## Protein changes in mouse oocytes between postnatal days 5 and 10 [1-318 of 636]

Oocytes isolated from mouse ovaries at postnatal day 10 were compared with those from day 5 by label-free DIA mass spectrometry. During this window many follicles progress from primordial to primary and early secondary stages, and the enclosed oocytes grow and continue to accumulate maternal transcripts and proteins.

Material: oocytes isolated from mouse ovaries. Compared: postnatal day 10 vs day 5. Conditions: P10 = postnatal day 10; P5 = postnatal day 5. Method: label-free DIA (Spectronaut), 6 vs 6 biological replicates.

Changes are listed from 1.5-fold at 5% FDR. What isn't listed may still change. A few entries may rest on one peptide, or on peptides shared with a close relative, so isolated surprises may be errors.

Of 5349 proteins tested, 369 were higher and 267 lower in “P10” than in “P5”.

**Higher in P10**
gene	protein name	fold	replicates agreeing
Kdm6a	Lysine-specific demethylase 6A	31x	2/2
Ints10	Integrator complex subunit 10	15x	3/3
Hsf5	Heat shock factor protein 5	11x	3/3
Gm10439	Predicted gene 10439	7.8x	3/3
Ftdc1	Ferritin	7.5x	6/6
Upp1	Uridine phosphorylase 1	6.5x	6/6
Racgap1	Rac GTPase-activating protein 1	5.6x	4/4
Agk	Acylglycerol kinase, mitochondrial	5.5x	3/3
Afg2b	ATPase family gene 2 protein homolog B	5.4x	5/5
Ermard	ER membrane-associated RNA degradation	5.1x	5/5
Oog4	Oog4 protein	5x	6/6
Pdlim2	PDZ and LIM domain protein 2	4.9x	6/6
Map2	Microtubule-associated protein	4.9x	3/3
Nlrp9b	NACHT, LRR and PYD domains-containing protein 9B	4.9x	6/6
Ftdc2	Ferritin	4.8x	6/6
Gsdma	Gasdermin-A	4.6x	6/6
Nlrp4b	NACHT, LRR and PYD domains-containing protein 4B	4.5x	6/6
Nlrp9a	NACHT, LRR and PYD domains-containing protein 9A	4.5x	6/6
Plscr3	Phospholipid scramblase 3	4.3x	3/3
Nlrp2	NACHT	4.3x	6/6
Fbxw19	F-box and WD-40 domain protein 19	4.3x	6/6
Izumo1r	Sperm-egg fusion protein Juno	4.3x	6/6
Selenok	Selenoprotein K	4.3x	4/4
Mpdz	Multiple PDZ domain protein	4.2x	2/2
Mfge8	Lactadherin	4.2x	6/6
Dnmt3a	DNA (cytosine-5)-methyltransferase 3A	4.2x	6/6
Cyb5d2	Neuferricin	4.2x	4/4
Akr1b8	Aldose reductase-related protein 2	4x	5/5
Fsd1	Fibronectin type III and SPRY domain-containing protein 1	4x	6/6
Crym	Ketimine reductase mu-crystallin	3.9x	6/6
Clic1	Chloride intracellular channel protein 1	3.9x	4/4
Gm14862	Predicted gene 14862	3.9x	3/3
Sdcbp	Syntenin-1	3.9x	6/6
Lgals3	Galectin-3	3.8x	6/6
Sh3bp2	SH3 domain-binding protein 2	3.8x	5/5
Fbxw13	F-box and WD-40 domain protein 13	3.7x	6/6
Dnmt1	DNA (cytosine-5)-methyltransferase 1	3.7x	6/6
Rap2b	Ras-related protein Rap-2b	3.6x	6/6
Iap	IgE-binding protein	3.6x	6/6
Slc5a3	Sodium/myo-inositol cotransporter	3.6x	2/2
Tspan14	Tetraspanin-14	3.5x	5/5
Dipk2a	Divergent protein kinase domain 2A	3.5x	6/6
Pramel29	PRAME-like 29	3.5x	6/6
Mrpl14	Large ribosomal subunit protein uL14m	3.4x	4/4
Ifitm3	Interferon-induced transmembrane protein 3	3.3x	4/4
Apoe	Apolipoprotein E	3.2x	6/6
Acaa2	3-ketoacyl-CoA thiolase, mitochondrial	3.2x	5/6
Clu	Clusterin	3.2x	3/3
Marcks	Myristoylated alanine-rich C-kinase substrate	3.1x	6/6
Fbxw20	F-box and WD-40 domain protein 12	3.1x	6/6
Pbk	Lymphokine-activated killer T-cell-originated protein kinase	3.1x	4/4
Ugt8	2-hydroxyacylsphingosine 1-beta-galactosyltransferase	3.1x	6/6
Ctsh	Pro-cathepsin H	3.1x	4/4
Fbxw18	Expressed sequence C85627	3.1x	6/6
Cdo1	Cysteine dioxygenase type 1	3.1x	6/6
Oas1h	2',5'-oligoadenylate synthetase-like 6	3x	6/6
Cdkl4	Cyclin-dependent kinase-like 4	3x	5/5
Pdcd2l	Programmed cell death protein 2-like	2.9x	5/5
Fbxw27	F-box and WD-40 domain protein 27	2.9x	6/6
Cenpm	Centromere protein M	2.9x	4/4
Shcbp1	SHC SH2 domain-binding protein 1	2.9x	5/5
Fbxw16	F-box and WD-40 domain protein 16	2.8x	6/6
Pank1	Pantothenate kinase 1	2.8x	2/2
Fbxw22	F-box and WD-40 domain protein 22	2.8x	6/6
Smim10l3	Small integral membrane protein 10-like protein 3	2.8x	6/6
Stat1	Signal transducer and activator of transcription 1	2.8x	6/6
Fbxw14	F-box and WD-40 domain protein 14	2.8x	6/6
Fbxw28	F-box and WD-40 domain protein 28	2.8x	6/6
Fbxw21	F-box and WD-40 domain protein 21	2.8x	6/6
Lgalsl2	Galectin-like protein 2	2.8x	6/6
Lin7c	Protein lin-7 homolog C	2.7x	5/6
Trpa1	Transient receptor potential cation channel subfamily A member 1	2.7x	6/6
Cpsf4l	Cleavage and polyadenylation specificity factor subunit 4	2.7x	6/6
Pramel25	PRAME-like 25	2.7x	5/5
Entpd2	Ectonucleoside triphosphate diphosphohydrolase 2	2.7x	5/5
Naprt	Nicotinate phosphoribosyltransferase	2.7x	6/6
Sirt5	NAD-dependent protein deacylase sirtuin-5, mitochondrial	2.7x	6/6
Scrn2	Secernin-2	2.6x	6/6
Pla2g4c	Cytosolic phospholipase A2 gamma	2.6x	6/6
Mob1b	MOB kinase activator 1B	2.6x	6/6
Myo1b	Myo1b protein	2.6x	6/6
Ctps2	CTP synthase 2	2.6x	6/6
Gmip	GEM-interacting protein	2.6x	6/6
Numb	Protein numb homolog	2.6x	3/3
Nat14	Probable N-acetyltransferase 14	2.6x	6/6
Fmo5	Flavin-containing monooxygenase 5	2.6x	6/6
Slc44a1	Choline transporter-like protein 1	2.5x	6/6
Anxa2	Annexin A2	2.5x	6/6
Csad	Cysteine sulfinic acid decarboxylase	2.5x	6/6
Mat1a	S-adenosylmethionine synthase isoform type-1	2.5x	6/6
Cpa1	Carboxypeptidase A1	2.5x	6/6
Stbd1	Starch-binding domain-containing protein 1	2.5x	6/6
Itsn2	Intersectin-2	2.5x	6/6
Reep2	Receptor expression-enhancing protein 2	2.4x	6/6
Kiss1	Metastasis-suppressor KiSS-1	2.4x	6/6
Khdc1b	KH homology domain-containing protein 1B	2.4x	5/6
Pde1b	Dual specificity calcium/calmodulin-dependent 3',5'-cyclic nucleotide phosphodiesterase 1B	2.4x	6/6
Syngr3	Synaptogyrin-3	2.4x	6/6
Syt5	Synaptotagmin-5	2.4x	6/6
Nlrp4f	NACHT, LRR and PYD domains-containing protein 4F	2.4x	6/6
Lhfpl2	LHFPL tetraspan subfamily member 2 protein	2.4x	6/6
Fbp1	Fructose-1,6-bisphosphatase 1	2.4x	6/6
Skp1	S-phase kinase-associated protein 1	2.4x	6/6
Bcap29	B-cell receptor-associated protein 29	2.4x	6/6
Laptm4b	Lysosomal-associated transmembrane protein 4B	2.4x	6/6
Ldhc	L-lactate dehydrogenase C chain	2.4x	6/6
Mdm4	Protein Mdm4	2.4x	6/6
Astl	Astacin-like metalloendopeptidase	2.4x	6/6
Herc3	Hect domain and RLD 3	2.4x	6/6
Sfn	14-3-3 protein sigma	2.3x	5/5
Scg3	Secretogranin-3	2.3x	6/6
Zar1l	Protein ZAR1-like	2.3x	6/6
Sorl1	Sortilin-related receptor	2.3x	6/6
Aass	Alpha-aminoadipic semialdehyde synthase, mitochondrial	2.3x	6/6
Txndc2	Thioredoxin domain-containing protein 2	2.3x	6/6
Eya1	Eyes absent homolog	2.3x	5/5
Sh3kbp1	SH3 domain-containing kinase-binding protein 1	2.3x	6/6
Fscn1	Fascin	2.2x	6/6
Unc119	Protein unc-119 homolog A	2.2x	6/6
Rbm44	RNA-binding protein 44	2.2x	6/6
Mus81	Structure-specific endonuclease subunit MUS81	2.2x	3/3
Cryl1	Lambda-crystallin homolog	2.2x	6/6
Coro7	Coronin-7	2.2x	6/6
Miox	Inositol oxygenase	2.2x	6/6
Plpp3	Phospholipid phosphatase 3	2.2x	6/6
Kdm2b	Lysine-specific demethylase 2B	2.2x	6/6
Ooep	Oocyte-expressed protein homolog	2.2x	6/6
Malrd1	MAM and LDL-receptor class A domain-containing protein 1	2.2x	6/6
Rgs10	Regulator of G-protein signaling 10	2.2x	6/6
Gstm2	Glutathione S-transferase Mu 2	2.2x	6/6
Polr2d	DNA-directed RNA polymerase II subunit RPB4	2.2x	6/6
Pabpc1l	Polyadenylate-binding protein 1-like	2.1x	6/6
Nlrp5	NACHT, LRR and PYD domains-containing protein 5	2.1x	6/6
Lasp1	LIM and SH3 domain protein 1	2.1x	6/6
Eif4e3	Eukaryotic translation initiation factor 4E type 3	2.1x	6/6
Gstm5	Glutathione S-transferase Mu 5	2.1x	6/6
Nudt5	ADP-sugar pyrophosphatase	2.1x	6/6
Pttg1	Securin	2.1x	6/6
Rnf213	E3 ubiquitin-protein ligase RNF213	2.1x	5/5
Tle6	Transducin-like enhancer protein 6	2.1x	6/6
Slc44a2	Choline transporter-like protein 2	2.1x	6/6
Mettl7a3	Methyltransferase-like 7A3	2.1x	5/6
Pecr	Peroxisomal trans-2-enoyl-CoA reductase	2.1x	6/6
Polr2g	DNA-directed RNA polymerase II subunit RPB7	2.1x	6/6
Btn1a1	Butyrophilin subfamily 1 member A1	2.1x	4/5

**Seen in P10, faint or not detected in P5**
symbol	description	replicates detected
Stg	Uncharacterized protein C6orf15 homolog	5/6
Wfdc3	WAP four-disulfide core domain protein 3	6/6
Itgb5	Integrin beta-5	5/6

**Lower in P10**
gene	name	fold	replicates agreeing
Tsr1	Pre-rRNA-processing protein TSR1 homolog	5.7x	5/5
Upf3a	UPF3 regulator of nonsense transcripts homolog A (Yeast)	5.3x	5/5
Dgkk	Diacylglycerol kinase	5.1x	5/5
Dnpep	Aspartyl aminopeptidase	4.4x	5/5
Mageb4	Melanoma-associated antigen B4	4.2x	6/6
Emc6	ER membrane protein complex subunit 6	4.2x	5/6
H3f4	Histone H3	4.1x	3/3
Ralgapb	Ral GTPase-activating protein subunit beta	4.1x	2/2
Septin3	Neuronal-specific septin-3	4x	5/5
Dennd2a	DENN domain-containing protein 2A	3.9x	3/3
Tp53bp1	TP53-binding protein 1	3.9x	3/3
Selenoh	Selenoprotein H	3.6x	6/6
Npm3	Nucleoplasmin-3	3.5x	5/5
H1-3	Histone H1.3	3.4x	6/6
Crabp1	Cellular retinoic acid-binding protein 1	3.3x	6/6
H1-1	Histone H1.1	3.3x	6/6
Ptgr3	Prostaglandin reductase-3	3.2x	6/6
Ddx17	Probable ATP-dependent RNA helicase DDX17	3.1x	6/6
Traf6	TNF receptor-associated factor 6	3.1x	3/3
Aatf	Protein AATF	3.1x	4/5
Cwc22	Pre-mRNA-splicing factor CWC22 homolog	2.9x	6/6
H2ax	Histone H2AX	2.8x	5/5
Sdhaf2	Succinate dehydrogenase assembly factor 2, mitochondrial	2.7x	6/6
Rhbdd1	Rhomboid-related protein 4	2.6x	5/5
Ccdc92	Coiled-coil domain-containing protein 92	2.6x	6/6
Azi2	5-azacytidine-induced protein 2	2.6x	5/5
Riok2	Serine/threonine-protein kinase RIO2	2.5x	6/6
Pde6d	Retinal rod rhodopsin-sensitive cGMP 3',5'-cyclic phosphodiesterase subunit delta	2.5x	6/6
Rab3a	Ras-related protein Rab-3A	2.5x	6/6
Pctp	Phosphatidylcholine transfer protein	2.5x	6/6
Nos1	Nitric oxide synthase 1	2.5x	6/6
Ppt1	Palmitoyl-protein thioesterase 1	2.5x	6/6
Klhl22	Kelch-like protein 22	2.5x	6/6
Ltv1	Protein LTV1 homolog	2.5x	6/6
Anxa11	Annexin A11	2.4x	6/6
Pdk1	[Pyruvate dehydrogenase (acetyl-transferring)] kinase isozyme 1, mitochondrial	2.4x	6/6
Ergic1	Endoplasmic reticulum-Golgi intermediate compartment protein 1	2.4x	6/6
Acy1	Aminoacylase-1	2.4x	6/6
Pak1ip1	p21-activated protein kinase-interacting protein 1	2.3x	6/6
Plcg2	1-phosphatidylinositol 4,5-bisphosphate phosphodiesterase gamma-2	2.3x	6/6
Crabp2	Cellular retinoic acid-binding protein 2	2.3x	5/6
Diablo	Diablo IAP-binding mitochondrial protein	2.3x	6/6
H2ac20/Hist2h2aa1	Histone H2A type 2-C	2.2x	6/6
Mtch2	Mitochondrial carrier homolog 2	2.2x	6/6
Fam53c	Protein FAM53C	2.2x	6/6
Slirp	SRA stem-loop-interacting RNA-binding protein, mitochondrial	2.2x	6/6
Arfgef3	Brefeldin A-inhibited guanine nucleotide-exchange protein 3	2.2x	6/6
Ncbp1	Nuclear cap-binding protein subunit 1	2.1x	6/6
Sri	Sorcin	2.1x	6/6
Gga2	ADP-ribosylation factor-binding protein GGA2	2.1x	5/6
Bax	Apoptosis regulator BAX	2.1x	6/6
Ints2	Integrator complex subunit 2	2.1x	6/6
Zfp280b	Zinc finger protein 280B	2.1x	6/6
Hnrnpul1	Heterogeneous nuclear ribonucleoprotein U-like protein 1	2.1x	6/6
Ero1b	ERO1-like protein beta	2.1x	6/6
Tbl2	Transducin beta-like protein 2	2.1x	6/6
Lyrm9	LYR motif-containing protein 9	2.1x	5/6
Rnf20	E3 ubiquitin-protein ligase BRE1A	2.1x	6/6
Lmf1	Lipase maturation factor 1	2.1x	5/6
Pycr1	Pyrroline-5-carboxylate reductase 1, mitochondrial	2.1x	6/6
Arid1a	AT-rich interactive domain-containing protein 1A	2x	6/6
Tmem230	Transmembrane protein 230	2x	4/4
Cfdp1	Craniofacial development protein 1	2x	6/6
Tmsb15b2	Thymosin beta	2x	6/6
Snx1	Sorting nexin-1	2x	6/6
Cmc2	COX assembly mitochondrial protein 2 homolog	2x	6/6
Cwf19l1	CWF19-like protein 1	2x	6/6
Acadl	Long-chain specific acyl-CoA dehydrogenase, mitochondrial	2x	6/6
Decr1	2,4-dienoyl-CoA reductase [(3E)-enoyl-CoA-producing], mitochondrial	2x	6/6
Fkbp6	Inactive peptidyl-prolyl cis-trans isomerase FKBP6	2x	6/6
Stat3	Signal transducer and activator of transcription 3	2x	6/6
Nampt	Nicotinamide phosphoribosyltransferase	2x	6/6
Nin	Ninein	2x	6/6
Rabl3	Rab-like protein 3	2x	6/6
Gtf2f1	General transcription factor IIF subunit 1	2x	5/6
Wdr3	WD repeat-containing protein 3	1.9x	5/6
Kif4	Chromosome-associated kinesin KIF4	1.9x	6/6
Cwc27	Spliceosome-associated protein CWC27 homolog	1.9x	6/6
Taf15	TAF15 RNA polymerase II, TATA box binding protein (TBP)-associated factor	1.9x	6/6
Map7d2	MAP7 domain-containing protein 2	1.9x	6/6
Prss59	Protease, serine 59	1.9x	6/6
Znf207	BUB3-interacting and GLEBS motif-containing protein ZNF207	1.9x	6/6
Selenot	Thioredoxin reductase-like selenoprotein T	1.9x	4/5
Mrps28	Small ribosomal subunit protein bS1m	1.9x	6/6
Dock6	Dedicator of cytokinesis protein 6	1.9x	6/6
Wdr43	WD repeat-containing protein 43	1.9x	5/6
Macroh2a1	Core histone macro-H2A.1	1.9x	6/6
Dynlt3	Dynein light chain Tctex-type 3	1.9x	5/6
Padi2	Protein-arginine deiminase type-2	1.9x	6/6
Tktl1	Transketolase-like protein 1	1.9x	6/6
Ptcd3	Small ribosomal subunit protein mS39	1.9x	6/6
Isyna1	Inositol-3-phosphate synthase 1	1.9x	6/6
Ppig	Peptidyl-prolyl cis-trans isomerase G	1.9x	6/6
Ube2r2	Ubiquitin-conjugating enzyme E2 R2	1.9x	5/6
Zfyve26	Zinc finger FYVE domain-containing protein 26	1.9x	6/6
Apex1	DNA repair nuclease/redox regulator APEX1	1.8x	6/6
Hnrnph1	Heterogeneous nuclear ribonucleoprotein H	1.8x	6/6
Pofut1	GDP-fucose protein O-fucosyltransferase 1	1.8x	6/6
Nmt2	Glycylpeptide N-tetradecanoyltransferase 2	1.8x	6/6
Llph	Protein LLP homolog	1.8x	5/6
Cnpy3	Protein canopy homolog 3	1.8x	6/6
Pogz	Pogo transposable element with ZNF domain	1.8x	6/6
Ecsit	Evolutionarily conserved signaling intermediate in Toll pathway, mitochondrial	1.8x	6/6
Gpatch11	G patch domain-containing protein 11	1.8x	6/6
Tmed3	Transmembrane emp24 domain-containing protein 3	1.8x	6/6
Trappc4	Trafficking protein particle complex subunit 4	1.8x	6/6
Txnrd3	Thioredoxin reductase 3	1.8x	6/6
Wdr77	Methylosome protein WDR77	1.8x	6/6
H2bc1	Histone H2B type 1-A	1.8x	6/6
Gga1	ADP-ribosylation factor-binding protein GGA1	1.8x	5/5
Lap3	Cytosol aminopeptidase	1.8x	6/6
Cox17	Cytochrome c oxidase copper chaperone	1.8x	6/6
Cycs	Cytochrome c, somatic	1.8x	6/6
Cep85	Centrosomal protein of 85 kDa	1.8x	6/6
Myef2	Myelin expression factor 2	1.8x	6/6
Pomgnt2	Protein O-linked-mannose beta-1,4-N-acetylglucosaminyltransferase 2	1.8x	5/5
Shmt2	Serine hydroxymethyltransferase, mitochondrial	1.7x	6/6
Trappc10	Trafficking protein particle complex subunit 10	1.7x	6/6
Stk3	Serine/threonine-protein kinase 3	1.7x	6/6
Slc30a7	Zinc transporter 7	1.7x	6/6
Cast	Calpastatin	1.7x	6/6
Ccdc107	Coiled-coil domain-containing protein 107	1.7x	4/4
Tcf12	Transcription factor 12	1.7x	5/6
Mrps15	Small ribosomal subunit protein uS15m	1.7x	6/6
Elac2	Zinc phosphodiesterase ELAC protein 2	1.7x	6/6
Foxo3	Forkhead box protein O3	1.7x	6/6
Prps1	Ribose-phosphate pyrophosphokinase 1	1.7x	6/6
Arfrp1	ADP-ribosylation factor-related protein 1	1.7x	6/6
Rrp1	Ribosomal RNA processing protein 1 homolog A	1.7x	6/6
Arpc1a	Actin-related protein 2/3 complex subunit 1A	1.7x	6/6
Phgdh	D-3-phosphoglycerate dehydrogenase	1.7x	6/6
Uba5	Ubiquitin-like modifier-activating enzyme 5	1.7x	6/6
Nek9	Serine/threonine-protein kinase Nek9	1.7x	6/6
Kdm1a	Lysine-specific histone demethylase 1A	1.7x	6/6
Nsun2	RNA cytosine C(5)-methyltransferase NSUN2	1.7x	6/6
Xpnpep3	Xaa-Pro aminopeptidase 3	1.7x	6/6
Mccc1	Methylcrotonoyl-CoA carboxylase subunit alpha, mitochondrial	1.7x	6/6
Mrps7	Small ribosomal subunit protein uS7m	1.7x	6/6
Emd	Emerin	1.7x	6/6
Tmem33	Transmembrane protein 33	1.7x	6/6
Zc3h11a	Zinc finger CCCH domain-containing protein 11A	1.7x	6/6
Maged1	Melanoma-associated antigen D1	1.7x	6/6
Eif4ebp1	Eukaryotic translation initiation factor 4E-binding protein 1	1.7x	6/6
Alkbh5	RNA demethylase ALKBH5	1.7x	6/6

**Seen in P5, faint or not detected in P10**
symbol	protein	replicates detected
Mfap3/Mfap3l	Microfibril-associated glycoprotein 3	5/6
Ctsa	Lysosomal protective protein	6/6
Irgq	Immunity-related GTPase family Q protein	5/6
Ctag2l1	CTAG2-like 1	5/6
Bacc1	BPTF-associated chromatin complex component 1	6/6
Hexim1	Protein HEXIM1	5/6
Zfp644	Zinc finger protein 644	6/6
Q9CWU4	UPF0690 protein C1orf52 homolog	6/6
Akap8l	A-kinase anchor protein 8-like	6/6
Wdr6	tRNA (34-2'-O)-methyltransferase regulator WDR6	5/6
Slc14a1	Urea transporter 1	6/6
Zmiz2	Zinc finger MIZ domain-containing protein 2	6/6
Ctcf	Transcriptional repressor CTCF	5/6
Dars2	Aspartate--tRNA ligase, mitochondrial	5/6
Arih2	E3 ubiquitin-protein ligase ARIH2	5/6
Rps19bp1	Active regulator of SIRT1	6/6
Haus7	HAUS augmin-like complex subunit 7	5/6
Abcb10	ATP-binding cassette sub-family B member 10, mitochondrial	5/6
Uqcc3	Ubiquinol-cytochrome-c reductase complex assembly factor 3	5/6
Fto	Alpha-ketoglutarate-dependent dioxygenase FTO	5/6
Nt5dc2	5'-nucleotidase domain-containing 2	5/6
Ctu1	Cytoplasmic tRNA 2-thiolation protein 1	5/6
Dpf3	Zinc finger protein DPF3	6/6
H1-4	Histone H1.4	5/6
Irf2bp2	Interferon regulatory factor 2-binding protein 2	5/6
Mttp	Microsomal triglyceride transfer protein large subunit	6/6

Several oocyte-specific NLRP family proteins (Nlrp2, Nlrp4b, Nlrp9a, Nlrp9b) rise about four- to five-fold, along with the sperm receptor Juno (Izumo1r) and the de novo DNA methyltransferase Dnmt3a, which establishes maternal methylation imprints during oocyte growth. Linker histones H1.1 and H1.3 and histone H2AX decrease. The changes are smaller than those between days 2 and 5.